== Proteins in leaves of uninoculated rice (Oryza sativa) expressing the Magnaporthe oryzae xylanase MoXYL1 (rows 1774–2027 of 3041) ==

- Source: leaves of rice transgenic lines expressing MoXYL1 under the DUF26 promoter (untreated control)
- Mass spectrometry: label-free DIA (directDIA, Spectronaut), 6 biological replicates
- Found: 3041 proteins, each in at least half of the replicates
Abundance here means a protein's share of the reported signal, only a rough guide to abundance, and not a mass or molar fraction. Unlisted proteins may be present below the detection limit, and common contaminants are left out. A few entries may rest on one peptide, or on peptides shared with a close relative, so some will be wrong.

Rank	Symbol	Description	Share (ppm)
1774	Os05g0169000	Thioredoxin H4-2	45
1775	LOC_Os10g42700	Expressed protein	45
1776	LOC_Os12g38150	Os12g0569300 protein	45
1777	LOC_Os12g24080	HECT-type E3 ubiquitin transferase	45
1778	LOC_Os10g35560	Expressed protein	45
1779	4CLL6	4-coumarate--CoA ligase-like 6	45
1780	LOC_Os03g47930	Expressed protein	45
1781	LOC_Os03g12150	Receptor-like serine/threonine-protein kinase	45
1782	LOC_Os11g41680	Cytochrome P450 family protein	45
1783	Os03g0708100	Phytanoyl-CoA dioxygenase 1	45
1784	LOC_Os03g10880	Os03g0206700 protein	45
1785	FTSH5	ATP-dependent zinc metalloprotease FTSH 5, mitochondrial	44
1786	LOC_Os10g39430	Expressed protein	44
1787	XOAT6	Xylan O-acetyltransferase 6	44
1788	LOC_Os11g04730	RNA polymerase Rpb5, N-terminal domain containing protein, expressed	44
1789	AGO2	Protein argonaute 2	44
1790	CAM2	Calmodulin-2	44
1791	LOC_Os03g49710	30S ribosomal protein S13, putative, expressed	44
1792	LOC_Os03g11530	Purple acid phosphatase	44
1793	NAP1;1	Nucleosome assembly protein 1;1	44
1794	LOC_Os03g60380	NAD dependent epimerase/dehydratase family protein, expressed	44
1795	LOC_Os11g13870	Expressed protein	44
1796	D14L	Probable esterase D14L	44
1797	Os05g0108800	Cytochrome b5	44
1798	LOC_Os10g26680	pectinesterase	44
1799	ITPK5	Inositol-tetrakisphosphate 1-kinase 5	44
1800	LOC_Os03g29730	Expressed protein	44
1801	LOC_Os11g26950	Flavonol 3-O-glucosyltransferase, putative, expressed	44
1802	PDRP1	Probable pyruvate, phosphate dikinase regulatory protein, chloroplastic	43
1803	CBT	Calmodulin-binding transcription activator CBT	43
1804	EGY3	Probable zinc metalloprotease EGY3, chloroplastic	43
1805	LOC_Os03g57880	glucan endo-1,3-beta-D-glucosidase	43
1806	LOC_Os03g51220	Myb-like DNA-binding domain containing protein, expressed	43
1807	LOC_Os03g03180	Os03g0123600 protein	43
1808	LOC_Os03g10090	Mannitol transporter, putative, expressed	43
1809	SALT	Salt stress-induced protein	43
1810	DRB1	Double-stranded RNA-binding protein 1	43
1811	LOC_Os10g35570	Expressed protein	43
1812	LOC_Os03g09840	C2 domain-containing protein, putative, expressed	43
1813	TRS130	Trafficking protein particle complex II-specific subunit 130 homolog	43
1814	Os03g0308500	DEAD-box ATP-dependent RNA helicase 24	43
1815	LOC_Os11g39990	Patatin	43
1816	LOC_Os12g05920	Expressed protein	43
1817	LOC_Os03g12450	Nup133 nucleoporin family protein, expressed	43
1818	LOC_Os03g14830	phosphomevalonate kinase	43
1819	LOC_Os03g52700	Expressed protein	43
1820	LOG	Cytokinin riboside 5'-monophosphate phosphoribohydrolase LOG	43
1821	LOC_Os03g03280	Os03g0124200 protein	43
1822	SWI3C	SWI/SNF complex subunit SWI3C homolog	43
1823	LOC_Os03g63390	Plantacyanin	43
1824	CSLE1	Cellulose synthase-like protein E1	42
1825	LOC_Os03g27460	DnaJ domain containing protein, expressed	42
1826	BURP3	BURP domain-containing protein 3	42
1827	LOC_Os03g57760	25.3 kDa vesicle transport protein, putative, expressed	42
1828	Os12g0278800	Zinc finger CCCH domain-containing protein 65	42
1829	UAH	Ureidoglycolate hydrolase	42
1830	NIN3	Neutral/alkaline invertase 3, chloroplastic	42
1831	CCZ1	Vacuolar fusion protein CCZ1 homolog	42
1832	LOC_Os10g30210	Expressed protein	42
1833	PPT3	Phosphoenolpyruvate/phosphate translocator 3, chloroplastic	42
1834	HAK1	Potassium transporter 1	42
1835	PAD1	Proteasome subunit alpha type-7-B	42
1836	LOC_Os03g49630	Expressed protein	42
1837	ZIP6	Zinc transporter 6	42
1838	LOC_Os10g43075	Expressed protein	42
1839	SKP1	SKP1-like protein 1	42
1840	ASB2	Anthranilate synthase beta subunit 2, chloroplastic	42
1841	LOC_Os12g02589	Hydrolase, alpha/beta fold family protein, putative, expressed	42
1842	LOC_Os03g58060	5'-3' exoribonuclease	42
1843	Os04g0281900	CASP-like protein 2A1	41
1844	LOC_Os03g48626	Expressed protein	41
1845	LOC_Os10g30162	Hsp20/alpha crystallin family protein, expressed	41
1846	OPR5	Putative 12-oxophytodienoate reductase 5	41
1847	LOC_Os03g45740	Os03g0659550 protein	41
1848	LOC_Os03g22380	Os03g0344100 protein	41
1849	TOR	Serine/threonine-protein kinase TOR	41
1850	LOC_Os10g07270	Ubiquitin carboxyl-terminal hydrolase	41
1851	Os10g0370000	Probable protein phosphatase 2C 71	41
1852	Os03g0565500	Elongation factor G, mitochondrial	41
1853	Os09g0383400	DEAD-box ATP-dependent RNA helicase 22	41
1854	ME6	NADP-dependent malic enzyme, chloroplastic	41
1855	Os04g0398600	Probable glucuronosyltransferase Os04g0398600	41
1856	AMT2-1	Ammonium transporter 2 member 1	41
1857	BIP103	Proton pump-interactor BIP103	41
1858	LOC_Os03g57430	Expressed protein	40
1859	Os02g0642300	Probable ascorbate-specific transmembrane electron transporter 1	40
1860	LOC_Os11g27264	Os11g0460800 protein	40
1861	LOC_Os10g02480	NADH-dependent oxidoreductase 2, putative, expressed	40
1862	Os09g0364000	Zinc finger CCCH domain-containing protein 59	40
1863	Os01g0270100	Cysteine proteinase inhibitor 12	40
1864	HAK7	Potassium transporter 7	40
1865	AT7	Acyl transferase 7	40
1866	ML2	Protein MEI2-like 2	40
1867	LOC_Os10g33530	Uncharacterized protein	40
1868	LOC_Os10g33720	Methyltransferase	40
1869	LOC_Os03g14690	V-type proton ATPase subunit a	40
1870	Os02g0137500	Probable histone acetyltransferase HAC-like 1	40
1871	FH13	Formin-like protein 13	40
1872	LOC_Os03g15560	Expressed protein	40
1873	LOC_Os11g30410	Ubiquitin-like 1-activating enzyme E1A	40
1874	LOC_Os11g17504	Endo-1,31,4-beta-D-glucanase, putative, expressed	40
1875	Os01g0184500	DEAD-box ATP-dependent RNA helicase 39	39
1876	LOC_Os03g60880	Permease I, putative, expressed	39
1877	LOC_Os03g18550	Mitochondrial carrier protein, expressed	39
1878	Os03g0184500	B3 domain-containing protein Os03g0184500	39
1879	LOC_Os03g58620	Os03g0800500 protein	39
1880	LOC_Os09g26960	Cytochrome P450	39
1881	LOC_Os03g30460	Os03g0417900 protein	39
1882	LOC_Os03g10360	SURF1-like protein	39
1883	GRXS1	Monothiol glutaredoxin-S1, mitochondrial	39
1884	LOC_Os03g13110	Transposon protein, putative, Mariner sub-class	39
1885	Os01g0258700	Zinc finger CCCH domain-containing protein 6	39
1886	MOR1	Protein MOR1	39
1887	LOC_Os03g25620	Low temperature viability protein, expressed	39
1888	LOC_Os12g10560	AP complex subunit sigma	38
1889	LOC_Os03g53670	YTH domain-containing family protein	38
1890	LOC_Os10g37330	Aldo/keto reductase family protein, putative, expressed	38
1891	APX6	Probable L-ascorbate peroxidase 6, chloroplastic/mitochondrial	38
1892	SCAMP6	Secretory carrier-associated membrane protein 6	38
1893	LOC_Os03g54760	36I5.1	38
1894	LOC_Os11g43230	Retrotransposon protein, putative, Ty1-copia subclass	38
1895	LOC_Os03g12460	Expressed protein	38
1896	Os05g0277500	Germin-like protein 5-1	38
1897	Os05g0117600	E3 UFM1-protein ligase 1 homolog	38
1898	LOC_Os03g06340	Os03g0159200 protein	38
1899	ERG3	Elicitor-responsive protein 3	38
1900	HDAC1	Histone deacetylase 1	38
1901	LOC_Os10g42720	Glycerol-3-phosphate acyltransferase, chloroplastic	37
1902	LOC_Os10g39260	Eukaryotic aspartyl protease family protein, expressed	37
1903	LOC_Os12g06100	Os12g0157200 protein	37
1904	CIN7	Beta-fructofuranosidase, insoluble isoenzyme 7	37
1905	NFYC4	Nuclear transcription factor Y subunit C-4	37
1906	LOC_Os10g38110	Cytochrome P450 family protein, expressed	37
1907	PRMT5	Protein arginine N-methyltransferase 5	37
1908	LOC_Os12g34370	Adaptor complexes medium subunit family protein, expressed	37
1909	Os06g0677700	Zinc finger CCCH domain-containing protein 45	37
1910	GER6/GLP2	Germin-like protein 8-7	37
1911	G1L9	Protein G1-like9	37
1912	LOC_Os10g41170	Probable quinone oxidoreductase	37
1913	Os03g0108600	DEAD-box ATP-dependent RNA helicase 50	37
1914	LOC_Os03g47010	Endo-1,4-beta-xylanase, putative, expressed	37
1915	ILL8	IAA-amino acid hydrolase ILR1-like 8	37
1916	LOC_Os10g33520	Long-chain-alcohol oxidase	37
1917	LOC_Os03g44660	5'-nucleotidase	37
1918	LOC_Os03g45960	Putative pathogenesis-related thaumatin-like protein	37
1919	CIN2	Beta-fructofuranosidase, insoluble isoenzyme 2	37
1920	LOC_Os03g02960	Nascent polypeptide-associated complex alpha subunit, putative, expressed	37
1921	LOC_Os03g54770	Cleavage stimulation factor 50 kDa subunit	37
1922	LFR	Armadillo repeat-containing protein LFR	36
1923	LOC_Os12g41390	Homocysteine S-methyltransferase 3, putative, expressed	36
1924	LOC_Os03g25140	peptidylprolyl isomerase	36
1925	LOC_Os10g37840	Expressed protein	36
1926	COPT5.2	Putative copper transporter 5.2	36
1927	LOC_Os03g25050	Protein groES	36
1928	LOC_Os03g24060	Mitochondrial fission 1 protein	36
1929	LOC_Os12g37650	Expressed protein	36
1930	LOC_Os10g39450	Zinc finger, C3HC4 type family protein, expressed	36
1931	PP2A3	Serine/threonine-protein phosphatase PP2A-3 catalytic subunit	36
1932	AGO1B	Protein argonaute 1B	36
1933	LOC_Os03g18410	DNA-directed RNA polymerases I and III subunit RPAC1	36
1934	Os03g0816900	SCAR-like protein 1	36
1935	Os06g0129400	SPX domain-containing membrane protein Os06g0129400	36
1936	AGO1C	Protein argonaute 1C	36
1937	LOC_Os10g38780	Glutathione S-transferase	36
1938	LOC_Os10g36370	Chaperone protein dnaJ 13, putative, expressed	35
1939	LOC_Os03g12940	Helix-loop-helix DNA-binding domain containing protein, expressed	35
1940	LOC_Os03g10640	Calcium-transporting ATPase	35
1941	SRP19	Signal recognition particle 19 kDa protein	35
1942	LOC_Os10g36980	Os10g0513900 protein	35
1943	LOC_Os03g60800	HAT family dimerisation domain containing protein, expressed	35
1944	Os05g0239150	Zinc finger BED domain-containing protein RICESLEEPER 1	35
1945	LOC_Os03g25150	Transposon protein, putative, unclassified, expressed	35
1946	ROC6	Homeobox-leucine zipper protein ROC6	35
1947	LOC_Os11g05562	40S ribosomal protein S25	35
1948	LOC_Os10g35710	Expressed protein	35
1949	LOC_Os03g09100	Anther ethylene-upregulated protein ER1, putative, expressed	35
1950	LOC_Os03g20750	Mitochondrial import receptor subunit TOM40, putative, expressed	35
1951	DPE1	4-alpha-glucanotransferase DPE1, chloroplastic/amyloplastic	35
1952	LOC_Os03g10370	Os03g0200800 protein	35
1953	SPP3	Probable sucrose-phosphatase 3	35
1954	LOC_Os10g36690	Methyltransferase	35
1955	LOC_Os03g44900	Not1 N-terminal domain, CCR4-Not complex component family protein, expressed	35
1956	LOC_Os11g42420	Nuclear pore complex protein	35
1957	LOC_Os03g57300	Expressed protein	35
1958	Os03g0799700	Probable GTP-binding protein OBGC2	35
1959	LOC_Os03g12260	Cytochrome P450 family protein, expressed	34
1960	LOC_Os03g59280	Uncharacterized protein	34
1961	LOC_Os11g42350	Glutathione synthetase	34
1962	Os04g0629500	Thioredoxin-like protein CXXS1	34
1963	FTSH6	ATP-dependent zinc metalloprotease FTSH 6, chloroplastic	34
1964	LOC_Os03g60370	Multiple inositol polyphosphate phosphatase 1	34
1965	PIN1A	Auxin efflux carrier component 1a	34
1966	LOC_Os03g18160	Mitochondrial carrier protein, expressed	34
1967	LOC_Os03g53070	PRA1 family protein	34
1968	HAK22	Potassium transporter 22	34
1969	LOC_Os10g19860	Myosin, putative, expressed	34
1970	Os01g0833700	Coatomer subunit delta-3	34
1971	UEL-3	Probable UDP-arabinose 4-epimerase 3	34
1972	LOC_Os12g29560	S-acyltransferase	34
1973	HMA4	Copper-transporting ATPase HMA4	34
1974	ESV1	Protein EARLY STARVATION 1, chloroplastic	34
1975	LOC_Os12g31490	Expressed protein	34
1976	LOC_Os12g42870	Dihydrofolate synthetase/folylpolyglutamate synthetase, putative, expressed	34
1977	Os11g0592800	CDK5RAP1-like protein	34
1978	LOC_Os03g01920	Expressed protein	34
1979	LOC_Os11g09170	TOD1/MUCI70 glycosyltransferase-like domain-containing protein	34
1980	LOC_Os10g36470	Methionine aminopeptidase	34
1981	HXK2	Hexokinase-2	34
1982	Os04g0447100	Putative lipoxygenase 5	34
1983	MRS2-A	Magnesium transporter MRS2-A, chloroplastic	34
1984	LOC_Os12g37720	Os12g0564600 protein	34
1985	DGAT1-1	Diacylglycerol O-acyltransferase 1-1	34
1986	LOC_Os03g58970	Expressed protein	34
1987	SNAT1	Serotonin N-acetyltransferase 1, chloroplastic	34
1988	LOC_Os11g48080	pyridoxal 5'-phosphate synthase (glutamine hydrolyzing)	34
1989	LOC_Os12g41590	Os12g0609500 protein	34
1990	LOC_Os03g05020	PIROGI, putative, expressed	34
1991	CAO	Chlorophyllide a oxygenase, chloroplastic	33
1992	LOC_Os11g04180	protein-tyrosine-phosphatase	33
1993	GT43A	Probable beta-1,4-xylosyltransferase GT43A	33
1994	LOC_Os03g54780	non-specific serine/threonine protein kinase	33
1995	LOC_Os03g46920	Expressed protein	33
1996	LOC_Os03g56620	Expressed protein	33
1997	LOC_Os03g08100	Hydrolase, alpha/beta fold family protein, expressed	33
1998	BASS4	Probable sodium/metabolite cotransporter BASS4, chloroplastic	33
1999	LOC_Os03g60910	Pentatricopeptide, putative, expressed	33
2000	ALN	Probable allantoinase	33
2001	LOC_Os03g58780	Expressed protein	33
2002	RAB5A	Ras-related protein Rab5A	33
2003	Os08g0159800	Zinc finger CCCH domain-containing protein 56	33
2004	LOC_Os03g06520	Sulfate transporter 3.1, putative, expressed	33
2005	THF1	Protein THYLAKOID FORMATION1, chloroplastic	33
2006	LOC_Os10g22560	Os10g0370700 protein	33
2007	LOC_Os11g11490	Os11g0222000 protein	33
2008	LOC_Os12g09120	mRNA guanylyltransferase	33
2009	LOC_Os12g31380	Translation initiation factor eIF2B subunit alpha	32
2010	LOC_Os12g36950	CTP synthase	32
2011	CYP76M7	Ent-cassadiene C11-alpha-hydroxylase 1	32
2012	Os03g0766100	10 kDa prolamin	32
2013	YSL9	Probable metal-nicotianamine transporter YSL9	32
2014	LST8	Target of rapamycin complex subunit LST8	32
2015	LOC_Os03g06980	Expressed protein	32
2016	LOC_Os11g39190	NB-ARC domain containing protein, expressed	32
2017	LOC_Os03g02410	GHMP kinases putative ATP-binding protein, expressed	32
2018	PP2C13	Probable protein phosphatase 2C member 13, mitochondrial	32
2019	LOC_Os12g31640	Os12g0500700 protein	32
2020	LOC_Os12g13170	BZIP transcription factor family protein, expressed	32
2021	LOC_Os03g46070	p21 protein, putative, expressed	32
2022	LOC_Os03g01222	(RAP Annotation release2) Formyltetrahydrofolate deformylase family protein	32
2023	LOC_Os03g11460	Expressed protein	32
2024	LOC_Os03g34300	Os03g0454100 protein	32
2025	GPA3	Protein GLUTELIN PRECURSOR ACCUMULATION 3	32
2026	LOC_Os12g29400	ABA-responsive protein, putative, expressed	32
2027	PRMT1	Protein arginine N-methyltransferase 1	32